STRBP (Spermatid perinuclear RNA-binding protein), Bos taurus [Q08E27]

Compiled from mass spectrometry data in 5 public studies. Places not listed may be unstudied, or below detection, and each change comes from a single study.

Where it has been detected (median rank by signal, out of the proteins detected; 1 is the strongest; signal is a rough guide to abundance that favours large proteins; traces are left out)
granulosa cells | #770 of 4100 (1 study)
cumulus cells | #660 of 2100 (1 study)
anterior pituitary | #2100 of 3800 (1 study)
submandibular gland | #2100 of 3100 (1 study)
MDBK cells | #2200 of 3100 (1 study)